Protein content of frontal cortex from 30-week-old Wistar Kyoto rats (1 to 267 of 4812)

Frontal cortex was taken from normotensive Wistar Kyoto rats at 30 weeks of age. This strain is the usual control for the spontaneously hypertensive rat. Tissue was homogenized in a mild NP-40 detergent buffer, and the cleared extract was analysed by label-free mass spectrometry.

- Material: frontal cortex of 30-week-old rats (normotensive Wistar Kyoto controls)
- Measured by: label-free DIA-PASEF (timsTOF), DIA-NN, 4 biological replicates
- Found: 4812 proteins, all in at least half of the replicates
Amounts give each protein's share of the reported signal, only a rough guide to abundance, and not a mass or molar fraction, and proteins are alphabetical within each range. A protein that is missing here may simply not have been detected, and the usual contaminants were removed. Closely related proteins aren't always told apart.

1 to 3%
- Atp1a3
- Mbp
- Tuba4a
- Tubb2a

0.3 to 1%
- Aco2
- Actb/Actg1
- Aldoa
- Atp1a1
- Atp5f1a
- Atp5f1b
- Calm1/Calm2/Calm3
- Ckb
- Ckmt1
- Cnp
- Cycs
- Dpysl2
- Gapdh
- Glul
- Hsp90aa1
- Hspa2
- Mdh1
- Mdh2
- Nsf
- Pgk1
- Pkm
- Plp1
- Ppia
- Pygb
- Slc25a4
- Snap25
- Sod1
- Syn1
- Syn2
- Syp
- Tpi1
- Tuba1c
- Tubb4a
- Tubb4b

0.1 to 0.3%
- Abcd3
- Abi2
- Aldoc
- Ap2m1
- Ap2s1
- Asrgl1
- Atp1a2
- Atp1a4
- Atp1b1
- Atp5f1c
- Atp5pd
- Atp6v0a1
- Atp6v1a
- Atp6v1b2
- Bcan
- Camk2a
- Cfl1
- Ckm
- Cltc
- Cox4i1
- Crmp1
- Crym
- Cs
- Ctsd
- Ddt
- Dnm1
- Dpysl4
- Dync1h1
- Dynll1
- Echs1
- Eef1a2
- Eif5a
- Eno1
- Eno2
- ENSRNOG00000062500
- Fscn1
- Gdi1
- Glo1
- Glud1
- Gnao1
- Gnb1
- Got1
- Got2
- Gpi
- Hba1
- Hk1
- Hsp90ab1
- Hspa5
- Hspa8
- Hspe1
- Idh3a
- Idh3g
- Impdh2
- Kars1
- Ldha
- Ldhb
- Map1a
- Map1lc3a
- Map6
- Mapk1
- Mif
- Napg
- Ncam1
- Nherf1
- Nme2
- Opa1
- Park7
- Pcmt1
- Pdha1
- Pdia3
- Pea15
- Pebp1
- Pgam1
- Phf24
- Phyhip
- Ppp2r1a
- Ppp3ca
- Prdx5
- Prdx6
- Prkcb
- Purb
- Rab3a
- Rabif
- Rac1
- Rer1
- Rps27a
- Rps9
- Rtn3
- S100b
- Septin5
- Sh3gl2
- Sirpa
- Slc1a2
- Slc25a5
- Slc3a2
- Snap91
- Snca
- Sod2
- Sptan1
- Sptbn1
- Sptbn2
- Stmn1
- Stxbp1
- Synj1
- Syt1
- Tcp1
- Thy1
- Tkt
- Tmpo
- Tnr
- Tppp
- Tubb3
- Tubb5
- Uchl1
- Uqcrc1
- Uqcrc2
- Uqcrq
- Vdac1
- Ywhae
- Ywhag
- Ywhaz

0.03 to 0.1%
- AABR07058366.1
- Abat
- AC098459.1
- Actg2
- Add2
- Ak1
- Ak4
- Alb
- Ank2
- Anxa6
- Ap2b1
- Apoe
- Atp1b2
- Atp2b1
- Atp2b2
- Atp5pb
- Atp5po
- Atp6v1h
- Bin1
- Ca2
- Cadm2
- Calr
- Cisd1
- Cltb
- Cnrip1
- Cntn1
- Cox6c2
- Cplx1
- Ctsb
- Ctss
- Cyc1
- Dbi
- Dld
- Dnm1l
- Eef1g
- Epb41l3
- Gda
- Gls
- Gnai2
- Gnas
- Gsta3
- Gstm7
- Gsto1
- Hapln1
- Hprt1
- Hsp90b1
- Hspa12a
- Hspd1
- Icam5
- Idh3B
- Kcnab2
- Lgalsl
- Mag
- Map1b
- Map1lc3b
- Map2
- Micos13
- Mog
- Napb
- Ndrg2
- Ndufa4
- Necap1
- Nfasc
- Nipsnap1
- Nipsnap2
- Nptn
- Ogdh
- Otub1
- Pacsin1
- Pcp4
- Pcyox1
- Pdhb
- Pdxk
- Pfkp
- Pfn1
- Pitpna
- Praf2
- Prdx1
- Prdx2
- Prkar2b
- Prps1
- Psma1
- Pura
- Rab11b
- Rab2a
- Rab6a
- Rpl26
- Sar1b
- Septin3
- Septin7
- Sirt2
- Slc17a7
- Slc1a3
- Slc25a11
- Sncb
- Stip1
- Stx1a
- Stx1b
- Suclg1
- Taldo1
- Tceal5
- Tpm3
- Trap1
- Tufm
- Uqcrb
- Vapa
- Vsnl1
- Wdr1

The most abundant proteins are tubulins, myelin basic protein, the neuronal Na/K-ATPase alpha-3 subunit, creatine kinase B, glycolytic and mitochondrial enzymes, and synaptic vesicle proteins such as synapsins, synaptophysin and SNAP25, as expected for cortex.